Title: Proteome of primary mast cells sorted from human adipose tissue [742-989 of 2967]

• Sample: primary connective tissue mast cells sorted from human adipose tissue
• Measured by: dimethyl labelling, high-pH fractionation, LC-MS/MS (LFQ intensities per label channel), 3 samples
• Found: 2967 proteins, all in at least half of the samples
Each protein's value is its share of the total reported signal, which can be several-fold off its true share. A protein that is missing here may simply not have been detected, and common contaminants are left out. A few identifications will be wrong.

gene_name	description	amount (%)	detected_in
KHSRP	Far upstream element-binding protein 2	0.014	3/3
RBBP7	Histone-binding protein RBBP7	0.014	3/3
WDFY1	WD repeat and FYVE domain-containing protein 1	0.014	3/3
EEF1B2	Elongation factor 1-beta	0.014	3/3
HCFC1	Host cell factor 1	0.014	3/3
LONP1	Lon protease homolog, mitochondrial	0.014	3/3
DKC1	H/ACA ribonucleoprotein complex subunit DKC1	0.014	3/3
SAR1A	Small COPII coat GTPase SAR1A	0.013	3/3
USP7	Ubiquitin carboxyl-terminal hydrolase 7	0.013	3/3
EWSR1	RNA-binding protein EWS	0.013	3/3
EIF3B	Eukaryotic translation initiation factor 3 subunit B	0.013	3/3
RPL13A	Large ribosomal subunit protein uL13	0.013	3/3
CDO1	Cysteine dioxygenase type 1	0.013	3/3
ELAVL1	ELAV-like protein 1	0.013	3/3
LYPLA1	Acyl-protein thioesterase 1	0.013	3/3
TXNDC5	Thioredoxin domain-containing protein 5	0.013	3/3
ITPR1	Inositol 1,4,5-trisphosphate-gated calcium channel ITPR1	0.013	3/3
CMPK1	UMP-CMP kinase	0.013	3/3
PSMD13	26S proteasome non-ATPase regulatory subunit 13	0.013	3/3
GMPR	GMP reductase 1	0.013	3/3
EIF2S1	Eukaryotic translation initiation factor 2 subunit 1	0.013	3/3
SNRPD3	Small nuclear ribonucleoprotein Sm D3	0.013	3/3
DTYMK	Thymidylate kinase	0.013	3/3
EIF3C/EIF3CL	Eukaryotic translation initiation factor 3 subunit C	0.013	3/3
SNRPD1	Small nuclear ribonucleoprotein Sm D1	0.013	3/3
FKBP4	Peptidyl-prolyl cis-trans isomerase FKBP4	0.013	3/3
TFG	Protein TFG	0.013	3/3
NOP56	Nucleolar protein 56	0.013	3/3
SF3B1	Splicing factor 3B subunit 1	0.013	3/3
AP2B1	AP-2 complex subunit beta	0.013	3/3
GLRX	Glutaredoxin-1	0.013	3/3
SYPL1	Synaptophysin-like protein 1	0.013	3/3
DLAT	Dihydrolipoyllysine-residue acetyltransferase component of pyruvate dehydrogenase complex, mitochondrial	0.013	3/3
PTPA	Serine/threonine-protein phosphatase 2A activator	0.013	3/3
SLC25A6	ADP/ATP translocase 3	0.013	3/3
ASCC3	Activating signal cointegrator 1 complex subunit 3	0.013	2/3
STMN1	Stathmin	0.013	3/3
PSMD1	26S proteasome non-ATPase regulatory subunit 1	0.013	3/3
SEC13	Protein SEC13 homolog	0.013	3/3
MAGOHB	Protein mago nashi homolog 2	0.013	3/3
DNPEP	Aspartyl aminopeptidase	0.013	3/3
PURA	Transcriptional activator protein Pur-alpha	0.013	3/3
TMEM109	Voltage-gated monoatomic cation channel TMEM109	0.013	3/3
SNAP23	Synaptosomal-associated protein 23	0.013	3/3
RPS13	Small ribosomal subunit protein uS15	0.013	3/3
GLIPR2	Golgi-associated plant pathogenesis-related protein 1	0.013	3/3
LUC7L2/FMC1	Putative RNA-binding protein Luc7-like 2	0.012	3/3
RPS15A	Small ribosomal subunit protein uS8	0.012	3/3
COPS4	COP9 signalosome complex subunit 4	0.012	3/3
TICAM2/TMED7	TIR domain-containing adapter molecule 2	0.012	3/3
SLC25A1	Tricarboxylate transport protein, mitochondrial	0.012	3/3
GRAP2	GRB2-related adapter protein 2	0.012	3/3
BLVRB	Flavin reductase (NADPH)	0.012	3/3
SF3B2	Splicing factor 3B subunit 2	0.012	3/3
HNRNPDL	Heterogeneous nuclear ribonucleoprotein D-like	0.012	3/3
CDS2	Phosphatidate cytidylyltransferase 2	0.012	3/3
RPL30	Large ribosomal subunit protein eL30	0.012	3/3
MLEC	Malectin	0.012	3/3
PABPC1/PABPC3	Polyadenylate-binding protein 1	0.012	3/3
OTUB1	Ubiquitin thioesterase OTUB1	0.012	3/3
HNRNPAB	Heterogeneous nuclear ribonucleoprotein A/B	0.012	3/3
CAST	Calpastatin	0.012	3/3
TMED10	Transmembrane emp24 domain-containing protein 10	0.012	3/3
EIF3L	Eukaryotic translation initiation factor 3 subunit L	0.012	3/3
SLC25A12	Electrogenic aspartate/glutamate antiporter SLC25A12, mitochondrial	0.012	3/3
CPT1A	Carnitine O-palmitoyltransferase 1, liver isoform	0.012	3/3
GSTK1	Glutathione S-transferase kappa 1	0.012	3/3
IDH3B	Isocitrate dehydrogenase [NAD] subunit beta, mitochondrial	0.012	3/3
PPM1H	Protein phosphatase 1H	0.012	3/3
DGLUCY	D-glutamate cyclase, mitochondrial	0.012	3/3
UBE2V1	Ubiquitin-conjugating enzyme E2 variant 1	0.012	3/3
PITPNA	Phosphatidylinositol transfer protein alpha isoform	0.012	3/3
SF3A1	Splicing factor 3A subunit 1	0.012	3/3
TSNAX	Translin-associated protein X	0.012	3/3
SWAP70	Switch-associated protein 70	0.012	3/3
EIF3D	Eukaryotic translation initiation factor 3 subunit D	0.012	3/3
NUP93	Nuclear pore complex protein Nup93	0.012	3/3
MCU	Calcium uniporter protein, mitochondrial	0.012	3/3
SIGLEC6	Sialic acid-binding Ig-like lectin 6	0.012	3/3
EIF3E	Eukaryotic translation initiation factor 3 subunit E	0.012	3/3
DCPS	m7GpppX diphosphatase	0.012	3/3
MAP4	Microtubule-associated protein 4	0.012	3/3
ACTR1A	Alpha-centractin	0.012	3/3
CAPZA1	F-actin-capping protein subunit alpha-1	0.012	3/3
EIF2S3/EIF2S3B	Eukaryotic translation initiation factor 2 subunit 3	0.012	3/3
DGKA	Diacylglycerol kinase alpha	0.012	2/3
IGLC3/IGLC2/IGLC1/…	Immunoglobulin lambda constant 3	0.012	3/3
RPS14	Small ribosomal subunit protein uS11	0.011	3/3
RPL10L	Ribosomal protein uL16-like	0.011	3/3
COX6B1	Cytochrome c oxidase subunit 6B1	0.011	3/3
AP3B1	AP-3 complex subunit beta-1	0.011	3/3
CYC1	Cytochrome c1, heme protein, mitochondrial	0.011	3/3
TWF2	Twinfilin-2	0.011	3/3
FUCA1	Tissue alpha-L-fucosidase	0.011	3/3
RTN1	Reticulon-1	0.011	3/3
UBE2M	NEDD8-conjugating enzyme Ubc12	0.011	3/3
DNAJC8	DnaJ homolog subfamily C member 8	0.011	3/3
GNG5	Guanine nucleotide-binding protein G(I)/G(S)/G(O) subunit gamma-5	0.011	3/3
ABHD14B	Putative protein-lysine deacylase ABHD14B	0.011	3/3
AP1G1	AP-1 complex subunit gamma-1	0.011	3/3
PSMB6	Proteasome subunit beta type-6	0.011	3/3
ARF4	ADP-ribosylation factor 4	0.011	3/3
TARS1	Threonine--tRNA ligase 1, cytoplasmic	0.011	3/3
HNRNPUL1	Heterogeneous nuclear ribonucleoprotein U-like protein 1	0.011	3/3
CMAS	N-acylneuraminate cytidylyltransferase	0.011	3/3
ANKRD44	Serine/threonine-protein phosphatase 6 regulatory ankyrin repeat subunit B	0.011	3/3
PITPNB	Phosphatidylinositol transfer protein beta isoform	0.011	3/3
FDXR	NADPH:adrenodoxin oxidoreductase, mitochondrial	0.011	3/3
STIM1	Stromal interaction molecule 1	0.011	3/3
PRKCA	Protein kinase C alpha type	0.011	3/3
GAA	Lysosomal alpha-glucosidase	0.011	3/3
NAPRT	Nicotinate phosphoribosyltransferase	0.011	3/3
RHEX	Regulator of hemoglobinization and erythroid cell expansion protein	0.011	3/3
DAD1	Dolichyl-diphosphooligosaccharide--protein glycosyltransferase subunit DAD1	0.011	3/3
EHD1	EH domain-containing protein 1	0.011	3/3
EIF3A	Eukaryotic translation initiation factor 3 subunit A	0.011	3/3
ALDH3A2	Aldehyde dehydrogenase family 3 member A2	0.011	3/3
STAT5B	Signal transducer and activator of transcription 5B	0.011	3/3
ALDH2	Aldehyde dehydrogenase, mitochondrial	0.011	3/3
SSR1	Translocon-associated protein subunit alpha	0.011	3/3
STK24	Serine/threonine-protein kinase 24	0.011	3/3
KARS1	Lysine--tRNA ligase	0.011	3/3
RO60	RNA-binding protein RO60	0.011	3/3
IPO5	Importin-5	0.011	3/3
FUS	RNA-binding protein FUS	0.011	3/3
RPS7	Small ribosomal subunit protein eS7	0.011	3/3
SHMT2	Serine hydroxymethyltransferase, mitochondrial	0.011	3/3
EPB41L2	Band 4.1-like protein 2	0.011	3/3
MECP2	Methyl-CpG-binding protein 2	0.01	3/3
STK4	Serine/threonine-protein kinase 4	0.01	3/3
ACADM	Medium-chain specific acyl-CoA dehydrogenase, mitochondrial	0.01	3/3
PRPF19	Pre-mRNA-processing factor 19	0.01	3/3
NAPA	Alpha-soluble NSF attachment protein	0.01	3/3
FDPS	Farnesyl pyrophosphate synthase	0.01	3/3
ARL8A	ADP-ribosylation factor-like protein 8A	0.01	3/3
LAMTOR3	Ragulator complex protein LAMTOR3	0.01	3/3
DHRS1	Dehydrogenase/reductase SDR family member 1	0.01	3/3
PCYT2	Ethanolamine-phosphate cytidylyltransferase	0.01	3/3
PARVB	Beta-parvin	0.01	3/3
NSFL1C	NSFL1 cofactor p47	0.01	3/3
PC	Pyruvate carboxylase, mitochondrial	0.01	3/3
ATP5MK	ATP synthase F(0) complex subunit k, mitochondrial	0.01	3/3
DDX6	Probable ATP-dependent RNA helicase DDX6	0.01	3/3
TNS1	Tensin-1	0.01	3/3
HDAC1	Histone deacetylase 1	0.01	3/3
SYTL2	Synaptotagmin-like protein 2	0.01	3/3
DARS1	Aspartate--tRNA ligase, cytoplasmic	0.01	3/3
MYL1	Myosin light chain 1/3, skeletal muscle isoform	0.01	3/3
PFKP	ATP-dependent 6-phosphofructokinase, platelet type	0.01	3/3
PSMD11	26S proteasome non-ATPase regulatory subunit 11	0.01	3/3
MYO1C	Unconventional myosin-Ic	0.01	3/3
DIABLO	Diablo IAP-binding mitochondrial protein	0.01	3/3
CSK	Tyrosine-protein kinase CSK	0.01	3/3
SUPT16H	FACT complex subunit SPT16	0.01	3/3
PSMB7	Proteasome subunit beta type-7	0.01	3/3
UFL1	E3 UFM1-protein ligase 1	0.01	3/3
ANPEP	Aminopeptidase N	0.01	3/3
ICAM1	Intercellular adhesion molecule 1	0.01	3/3
PDS5B	Sister chromatid cohesion protein PDS5 homolog B	0.01	3/3
SMARCC2	SWI/SNF complex subunit SMARCC2	0.01	3/3
LPCAT3	Lysophospholipid acyltransferase 5	0.01	3/3
TKFC	Triokinase/FMN cyclase	0.01	3/3
PPP1R9B	Neurabin-2	0.0099	3/3
RAB21	Ras-related protein Rab-21	0.0099	3/3
ALDH3B1	Aldehyde dehydrogenase family 3 member B1	0.0099	3/3
RARS1	Arginine--tRNA ligase, cytoplasmic	0.0099	3/3
SNRNP70	U1 small nuclear ribonucleoprotein 70 kDa	0.0098	3/3
AGPS	Alkyldihydroxyacetonephosphate synthase, peroxisomal	0.0098	3/3
RUVBL1	RuvB-like 1	0.0098	3/3
RTN3	Reticulon-3	0.0098	3/3
SRSF6	Serine/arginine-rich splicing factor 6	0.0098	3/3
RPS26/RPS26P11	Small ribosomal subunit protein eS26	0.0097	3/3
TBXAS1	Thromboxane-A synthase	0.0097	3/3
AGO1	Protein argonaute-1	0.0097	3/3
FERMT2	Fermitin family homolog 2	0.0097	3/3
EZR	Ezrin	0.0097	3/3
SQOR	Sulfide:quinone oxidoreductase, mitochondrial	0.0097	3/3
COX5A	Cytochrome c oxidase subunit 5A, mitochondrial	0.0097	3/3
CLIC2	Chloride intracellular channel protein 2	0.0096	3/3
PSMA2	Proteasome subunit alpha type-2	0.0096	3/3
DSTN	Destrin	0.0095	3/3
UBR4	E3 ubiquitin-protein ligase UBR4	0.0095	3/3
RAB18	Ras-related protein Rab-18	0.0095	3/3
IDH3G	Isocitrate dehydrogenase [NAD] subunit gamma, mitochondrial	0.0095	3/3
CRYL1	Lambda-crystallin homolog	0.0095	3/3
RPL31	Large ribosomal subunit protein eL31	0.0095	3/3
EVPL	Envoplakin	0.0095	3/3
RPL14	Large ribosomal subunit protein eL14	0.0095	3/3
RPL27	Large ribosomal subunit protein eL27	0.0095	3/3
PAK2	Serine/threonine-protein kinase PAK 2	0.0094	3/3
RAB35	Ras-related protein Rab-35	0.0094	3/3
GORASP2	Golgi reassembly-stacking protein 2	0.0094	3/3
XPO7	Exportin-7	0.0094	3/3
MYH7	Myosin-7	0.0094	3/3
SSBP1	Single-stranded DNA-binding protein, mitochondrial	0.0094	3/3
TRIM23	E3 ubiquitin-protein ligase TRIM23	0.0094	3/3
ACBD3	Golgi resident protein GCP60	0.0093	3/3
LEMD2	LEM domain-containing protein 2	0.0093	3/3
COPS2	COP9 signalosome complex subunit 2	0.0093	3/3
ADD3	Gamma-adducin	0.0093	3/3
LANCL1	Glutathione S-transferase LANCL1	0.0093	3/3
CCDC88B	Coiled-coil domain-containing protein 88B	0.0092	3/3
ARRB1	Beta-arrestin-1	0.0092	3/3
SEC24C	Protein transport protein Sec24C	0.0092	3/3
CIRBP	Cold-inducible RNA-binding protein	0.0092	3/3
OSBPL8	Oxysterol-binding protein-related protein 8	0.0092	3/3
COX6C	Cytochrome c oxidase subunit 6C	0.0092	3/3
DNAJC13	DnaJ homolog subfamily C member 13	0.0092	3/3
SAE1	SUMO-activating enzyme subunit 1	0.0092	3/3
PPM1A	Protein phosphatase 1A	0.0091	3/3
CD55	Complement decay-accelerating factor	0.0091	3/3
AIP	AH receptor-interacting protein	0.0091	3/3
TBCA	Tubulin-specific chaperone A	0.0091	3/3
PGRMC2	Membrane-associated progesterone receptor component 2	0.0091	3/3
ANP32E	Acidic leucine-rich nuclear phosphoprotein 32 family member E	0.0091	3/3
DOCK10	Dedicator of cytokinesis protein 10	0.0091	3/3
PSMC5	26S proteasome regulatory subunit 8	0.009	3/3
UFC1	Ubiquitin-fold modifier-conjugating enzyme 1	0.009	3/3
HSPH1	Heat shock protein 105 kDa	0.009	3/3
PSMC4	26S proteasome regulatory subunit 6B	0.009	3/3
LETM1	Mitochondrial proton/calcium exchanger protein	0.009	3/3
IARS1	Isoleucine--tRNA ligase, cytoplasmic	0.009	3/3
MLPH	Melanophilin	0.009	3/3
TPP2	Tripeptidyl-peptidase 2	0.009	3/3
KCNAB2	Voltage-gated potassium channel subunit beta-2	0.009	3/3
SLC18A2	Synaptic vesicular amine transporter	0.009	3/3
STRAP	Serine-threonine kinase receptor-associated protein	0.0089	3/3
AHCYL1/AHCYL2	S-adenosylhomocysteine hydrolase-like protein 1	0.0089	3/3
RRAS	Ras-related protein R-Ras	0.0089	3/3
RECQL	ATP-dependent DNA helicase Q1	0.0089	3/3
UBA6	Ubiquitin-like modifier-activating enzyme 6	0.0088	3/3
CBX3	Chromobox protein homolog 3	0.0088	3/3
SCFD1	Sec1 family domain-containing protein 1	0.0088	3/3
HUWE1	E3 ubiquitin-protein ligase HUWE1	0.0088	3/3
RPL23	Large ribosomal subunit protein uL14	0.0088	3/3
DDX5	Probable ATP-dependent RNA helicase DDX5	0.0088	3/3
PLGRKT	Plasminogen receptor (KT)	0.0087	3/3
ASL	Argininosuccinate lyase	0.0087	3/3
STX4	Syntaxin-4	0.0087	3/3
APPL1	DCC-interacting protein 13-alpha	0.0087	3/3
PPP1R7	Protein phosphatase 1 regulatory subunit 7	0.0087	3/3
AFG3L2	Mitochondrial inner membrane m-AAA protease component AFG3L2	0.0087	3/3
PUF60	Poly(U)-binding-splicing factor PUF60	0.0087	3/3
MYH14	Myosin-14	0.0087	3/3
EMP3	Epithelial membrane protein 3	0.0087	3/3
ALAD	Delta-aminolevulinic acid dehydratase	0.0087	3/3
TECR	Very-long-chain enoyl-CoA reductase	0.0087	3/3
EIF1	Eukaryotic translation initiation factor 1	0.0087	3/3